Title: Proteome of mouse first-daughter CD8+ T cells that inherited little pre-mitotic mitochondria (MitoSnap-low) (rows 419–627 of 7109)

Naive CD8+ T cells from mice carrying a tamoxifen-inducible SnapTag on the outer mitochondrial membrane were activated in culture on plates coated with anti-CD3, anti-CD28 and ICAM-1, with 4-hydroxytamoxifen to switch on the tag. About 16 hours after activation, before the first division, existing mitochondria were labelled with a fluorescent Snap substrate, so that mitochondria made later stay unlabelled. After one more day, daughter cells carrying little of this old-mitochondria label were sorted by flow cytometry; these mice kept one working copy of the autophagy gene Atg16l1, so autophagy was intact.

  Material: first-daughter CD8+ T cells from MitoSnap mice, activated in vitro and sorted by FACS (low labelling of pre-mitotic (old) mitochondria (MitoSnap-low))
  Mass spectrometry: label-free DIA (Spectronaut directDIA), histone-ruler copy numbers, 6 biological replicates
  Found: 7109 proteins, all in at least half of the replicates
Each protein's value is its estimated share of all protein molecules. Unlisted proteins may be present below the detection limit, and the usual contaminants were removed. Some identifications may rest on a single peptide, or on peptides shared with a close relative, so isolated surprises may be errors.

419. Psmd11 26S proteasome non-ATPase regulatory subunit 11: 0.029%
420. Gars1 Glycine--tRNA ligase: 0.029%
421. Tpm4 Tropomyosin alpha-4 chain: 0.029%
422. Gart Trifunctional purine biosynthetic protein adenosine-3: 0.029%
423. Rab11a Ras-related protein Rab-11A: 0.029%
424. Ostf1 Osteoclast-stimulating factor 1: 0.029%
425. Etfb Electron transfer flavoprotein subunit beta: 0.029%
426. Cyrib CYFIP-related Rac1 interactor B: 0.029%
427. Trmt112 Multifunctional methyltransferase subunit TRM112-like protein: 0.028%
428. St13 Hsc70-interacting protein: 0.028%
429. Rpn1 Dolichyl-diphosphooligosaccharide--protein glycosyltransferase subunit 1: 0.028%
430. Nsun2 RNA cytosine C(5)-methyltransferase NSUN2: 0.028%
431. Satb1 DNA-binding protein SATB1: 0.028%
432. Lsm2 U6 snRNA-associated Sm-like protein LSm2: 0.028%
433. Slc3a2 Amino acid transporter heavy chain SLC3A2: 0.028%
434. Nutf2 Nuclear transport factor 2: 0.028%
435. U2af1 Splicing factor U2AF 35 kDa subunit: 0.028%
436. Dek Protein DEK: 0.028%
437. Ptprc Receptor-type tyrosine-protein phosphatase C: 0.027%
438. Pfkp ATP-dependent 6-phosphofructokinase, platelet type: 0.027%
439. Ppp2r1a Serine/threonine-protein phosphatase 2A 65 kDa regulatory subunit A alpha isoform: 0.027%
440. Cltc Clathrin heavy chain 1: 0.027%
441. Eif2s3y Eukaryotic translation initiation factor 2 subunit 3, Y-linked: 0.027%
442. Eif3k Eukaryotic translation initiation factor 3 subunit K: 0.027%
443. Eif3f Eukaryotic translation initiation factor 3 subunit F: 0.027%
444. Rab2a Ras-related protein Rab-2A: 0.027%
445. Psmd13 26S proteasome non-ATPase regulatory subunit 13: 0.027%
446. Tfrc Transferrin receptor protein 1: 0.027%
447. Atp5mg ATP synthase F(0) complex subunit g, mitochondrial: 0.027%
448. Adh5 Alcohol dehydrogenase class-3: 0.027%
449. Eif1a Eukaryotic translation initiation factor 1A: 0.027%
450. Cdk1 Cyclin-dependent kinase 1: 0.026%
451. Psph Phosphoserine phosphatase: 0.026%
452. Eif3j1 Eukaryotic translation initiation factor 3 subunit J-A: 0.026%
453. Rars1 Arginine--tRNA ligase, cytoplasmic: 0.026%
454. Arpp19 cAMP-regulated phosphoprotein 19: 0.026%
455. Crip1 Cysteine-rich protein 1: 0.026%
456. Mrto4 mRNA turnover protein 4 homolog: 0.026%
457. Eloc Elongin-C: 0.026%
458. Eif3a Eukaryotic translation initiation factor 3 subunit A: 0.026%
459. Mtco2 Cytochrome c oxidase subunit 2: 0.026%
460. Mcm6 DNA replication licensing factor MCM6: 0.026%
461. Aimp1 Aminoacyl tRNA synthase complex-interacting multifunctional protein 1: 0.026%
462. Mthfd1 C-1-tetrahydrofolate synthase, cytoplasmic: 0.026%
463. Fubp1 Far upstream element-binding protein 1: 0.026%
464. Psmd3 26S proteasome non-ATPase regulatory subunit 3: 0.026%
465. Cox6b1 Cytochrome c oxidase subunit 6B1: 0.025%
466. Slc25a4 ADP/ATP translocase 1: 0.025%
467. Cdv3 Protein CDV3: 0.025%
468. Snd1 Staphylococcal nuclease domain-containing protein 1: 0.025%
469. Npc2 NPC intracellular cholesterol transporter 2: 0.025%
470. Mtap S-methyl-5'-thioadenosine phosphorylase: 0.025%
471. Prps1 Ribose-phosphate pyrophosphokinase 1: 0.025%
472. Sri Sorcin: 0.025%
473. B2m Beta-2-microglobulin: 0.025%
474. Acot7 Cytosolic acyl coenzyme A thioester hydrolase: 0.024%
475. Fermt3 Fermitin family homolog 3: 0.024%
476. Eif3h Eukaryotic translation initiation factor 3 subunit H: 0.024%
477. Nolc1 Nucleolar and coiled-body phosphoprotein 1: 0.024%
478. Atox1 Copper transport protein ATOX1: 0.024%
479. Rab14 Ras-related protein Rab-14: 0.024%
480. Pdia6 Protein disulfide-isomerase A6: 0.024%
481. Eif3g Eukaryotic translation initiation factor 3 subunit G: 0.024%
482. Dkc1 H/ACA ribonucleoprotein complex subunit DKC1: 0.024%
483. Psmd12 26S proteasome non-ATPase regulatory subunit 12: 0.024%
484. Top2a DNA topoisomerase 2-alpha: 0.024%
485. Anp32e Acidic leucine-rich nuclear phosphoprotein 32 family member E: 0.024%
486. Orc3 Origin recognition complex subunit 3: 0.024%
487. Eftud2 116 kDa U5 small nuclear ribonucleoprotein component: 0.024%
488. C1qbp Complement component 1 Q subcomponent-binding protein, mitochondrial: 0.024%
489. Fam107b Protein FAM107B: 0.024%
490. Aco2 Aconitate hydratase, mitochondrial: 0.024%
491. Nedd8 Ubiquitin-like protein NEDD8: 0.024%
492. Psmc1 26S proteasome regulatory subunit 4: 0.023%
493. Esd S-formylglutathione hydrolase: 0.023%
494. Acta1 Actin, alpha skeletal muscle: 0.023%
495. Dnaja2 DnaJ homolog subfamily A member 2: 0.023%
496. Septin7 Septin-7: 0.023%
497. Hsph1 Heat shock protein 105 kDa: 0.023%
498. Gnai2 Guanine nucleotide-binding protein G(i) subunit alpha-2: 0.023%
499. Actn4 Alpha-actinin-4: 0.023%
500. Bub3 Mitotic checkpoint protein BUB3: 0.023%
501. Eif3c Eukaryotic translation initiation factor 3 subunit C: 0.023%
502. Tra2b Transformer-2 protein homolog beta: 0.023%
503. Rbbp7 Histone-binding protein RBBP7: 0.023%
504. Ccdc93 Coiled-coil domain-containing protein 93: 0.023%
505. Ube2k Ubiquitin-conjugating enzyme E2 K: 0.023%
506. Etfa Electron transfer flavoprotein subunit alpha, mitochondrial: 0.023%
507. Ftl1 Ferritin light chain 1: 0.022%
508. Nasp Nuclear autoantigenic sperm protein: 0.022%
509. Got1 Aspartate aminotransferase, cytoplasmic: 0.022%
510. Mapre1 Microtubule-associated protein RP/EB family member 1: 0.022%
511. Gnb2 Guanine nucleotide-binding protein G(I)/G(S)/G(T) subunit beta-2: 0.022%
512. Mcm2 DNA replication licensing factor MCM2: 0.022%
513. Strap Serine-threonine kinase receptor-associated protein: 0.022%
514. Dhx9 ATP-dependent RNA helicase A: 0.022%
515. Glud1 Glutamate dehydrogenase 1, mitochondrial: 0.022%
516. Cyb5a Cytochrome b5: 0.022%
517. Edf1 Endothelial differentiation-related factor 1: 0.022%
518. Vars1 Valine--tRNA ligase: 0.022%
519. Ipo5 Importin-5: 0.022%
520. Capza2 F-actin-capping protein subunit alpha-2: 0.022%
521. Dhx15 ATP-dependent RNA helicase DHX15: 0.022%
522. Mat2a S-adenosylmethionine synthase isoform type-2: 0.021%
523. Kpna2 Importin subunit alpha-1: 0.021%
524. Eif4e Eukaryotic translation initiation factor 4E: 0.021%
525. Septin1 Septin-1: 0.021%
526. Hars1 Histidine--tRNA ligase, cytoplasmic: 0.021%
527. Dnaja1 DnaJ homolog subfamily A member 1: 0.021%
528. Adss2 Adenylosuccinate synthetase isozyme 2: 0.021%
529. Mcm4 DNA replication licensing factor MCM4: 0.021%
530. Nsfl1c NSFL1 cofactor p47: 0.021%
531. Acly ATP-citrate synthase: 0.021%
532. Lsp1 Lymphocyte-specific protein 1: 0.021%
533. Eif3d Eukaryotic translation initiation factor 3 subunit D: 0.021%
534. Rpn2 Dolichyl-diphosphooligosaccharide--protein glycosyltransferase subunit 2: 0.02%
535. Yars1 Tyrosine--tRNA ligase, cytoplasmic: 0.02%
536. Fasn Fatty acid synthase: 0.02%
537. Tufm Elongation factor Tu, mitochondrial: 0.02%
538. Eif3m Eukaryotic translation initiation factor 3 subunit M: 0.02%
539. Eprs1 Bifunctional glutamate/proline--tRNA ligase: 0.02%
540. Gar1 H/ACA ribonucleoprotein complex subunit 1: 0.02%
541. Nip7 60S ribosome subunit biogenesis protein NIP7 homolog: 0.02%
542. Apex1 DNA repair nuclease/redox regulator APEX1: 0.02%
543. Adsl Adenylosuccinate lyase: 0.02%
544. Lta4h Leukotriene A-4 hydrolase: 0.02%
545. Cdc37 Hsp90 co-chaperone Cdc37: 0.02%
546. Rangap1 Ran GTPase-activating protein 1: 0.02%
547. Tuba1c Tubulin alpha-1C chain: 0.02%
548. Gmps GMP synthase [glutamine-hydrolyzing]: 0.02%
549. Pdlim1 PDZ and LIM domain protein 1: 0.02%
550. Ddost Dolichyl-diphosphooligosaccharide--protein glycosyltransferase 48 kDa subunit: 0.019%
551. Pnp Purine nucleoside phosphorylase: 0.019%
552. Uchl5 Ubiquitin carboxyl-terminal hydrolase isozyme L5: 0.019%
553. Atp1a1 Sodium/potassium-transporting ATPase subunit alpha-1: 0.019%
554. Bzw1 eIF5-mimic protein 2: 0.019%
555. Ddx6 Probable ATP-dependent RNA helicase DDX6: 0.019%
556. Arf4 ADP-ribosylation factor 4: 0.019%
557. Tapbp Tapasin: 0.019%
558. Atp1b3 Sodium/potassium-transporting ATPase subunit beta-3: 0.019%
559. Sae1 SUMO-activating enzyme subunit 1: 0.019%
560. Khdrbs1 KH domain-containing, RNA-binding, signal transduction-associated protein 1: 0.019%
561. Cox5a Cytochrome c oxidase subunit 5A, mitochondrial: 0.019%
562. Lsm4 U6 snRNA-associated Sm-like protein LSm4: 0.019%
563. Ssrp1 FACT complex subunit SSRP1: 0.019%
564. Ddx39b Spliceosome RNA helicase Ddx39b: 0.019%
565. Vdac3 Non-selective voltage-gated ion channel VDAC3: 0.019%
566. Psmd2 26S proteasome non-ATPase regulatory subunit 2: 0.019%
567. Emg1 Ribosomal RNA small subunit methyltransferase NEP1: 0.019%
568. Pak2 Serine/threonine-protein kinase PAK 2: 0.019%
569. Lsm8 U6 snRNA-associated Sm-like protein LSm8: 0.019%
570. Cox6c Cytochrome c oxidase subunit 6C: 0.019%
571. Farsb Phenylalanine--tRNA ligase beta subunit: 0.019%
572. Pdap1 28 kDa heat- and acid-stable phosphoprotein: 0.019%
573. Cad Multifunctional protein CAD: 0.019%
574. Esyt1 Extended synaptotagmin-1: 0.018%
575. G6pdx Glucose-6-phosphate 1-dehydrogenase X: 0.018%
576. Dynll2 Dynein light chain 2, cytoplasmic: 0.018%
577. Skp1 S-phase kinase-associated protein 1: 0.018%
578. Tars1 Threonine--tRNA ligase 1, cytoplasmic: 0.018%
579. Psmd6 26S proteasome non-ATPase regulatory subunit 6: 0.018%
580. Prdx5 Peroxiredoxin-5, mitochondrial: 0.018%
581. Fen1 Flap endonuclease 1: 0.018%
582. Sec61b Protein transport protein Sec61 subunit beta: 0.018%
583. Ube2m NEDD8-conjugating enzyme Ubc12: 0.018%
584. Shmt1 Serine hydroxymethyltransferase, cytosolic: 0.018%
585. Sf3b3 Splicing factor 3B subunit 3: 0.018%
586. Sf3b1 Splicing factor 3B subunit 1: 0.018%
587. Pabpn1 Polyadenylate-binding protein 2: 0.018%
588. Abce1 ATP-binding cassette sub-family E member 1: 0.018%
589. Naa50 N-alpha-acetyltransferase 50: 0.018%
590. Sap18 Histone deacetylase complex subunit SAP18: 0.018%
591. S100a11 Protein S100-A11: 0.018%
592. Rab8a Ras-related protein Rab-8A: 0.018%
593. Ndufa4 Cytochrome c oxidase subunit NDUFA4: 0.018%
594. Ilf2 Interleukin enhancer-binding factor 2: 0.018%
595. Arl6ip5 PRA1 family protein 3: 0.018%
596. Eif4b Eukaryotic translation initiation factor 4B: 0.018%
597. Tpm1 Tropomyosin alpha-1 chain: 0.018%
598. Psmb6 Proteasome subunit beta type-6: 0.018%
599. Rab1a Ras-related protein Rab-1A: 0.018%
600. Hmgn2 Non-histone chromosomal protein HMG-17: 0.018%
601. Rtcb RNA-splicing ligase RtcB homolog: 0.018%
602. Septin11 Septin-11: 0.018%
603. Aars1 Alanine--tRNA ligase, cytoplasmic: 0.018%
604. Rhog Rho-related GTP-binding protein RhoG: 0.018%
605. Casp3 Caspase-3: 0.018%
606. Ssr4 Translocon-associated protein subunit delta: 0.018%
607. Bola2 BolA-like protein 2: 0.018%
608. Iars1 Isoleucine--tRNA ligase, cytoplasmic: 0.017%
609. Ddx18 ATP-dependent RNA helicase DDX18: 0.017%
610. Eif5 Eukaryotic translation initiation factor 5: 0.017%
611. Sf3a3 Splicing factor 3A subunit 3: 0.017%
612. Nop10 H/ACA ribonucleoprotein complex subunit 3: 0.017%
613. Dpysl2 Dihydropyrimidinase-related protein 2: 0.017%
614. Wipf1 WAS/WASL-interacting protein family member 1: 0.017%
615. Glipr2 Golgi-associated plant pathogenesis-related protein 1: 0.017%
616. Glrx3 Glutaredoxin-3: 0.017%
617. Tsn Translin: 0.017%
618. Galk1 Galactokinase: 0.017%
619. Ift56 Intraflagellar transport protein 56: 0.017%
620. Prep Prolyl endopeptidase: 0.017%
621. Atp5pf ATP synthase peripheral stalk subunit F6, mitochondrial: 0.017%
622. Stat3 Signal transducer and activator of transcription 3: 0.017%
623. Uqcrc2 Cytochrome b-c1 complex subunit 2, mitochondrial: 0.017%
624. Mtpn Myotrophin: 0.017%
625. Ddah2 Putative hydrolase DDAH2: 0.017%
626. Psmd14 26S proteasome non-ATPase regulatory subunit 14: 0.017%
627. Tbca Tubulin-specific chaperone A: 0.017%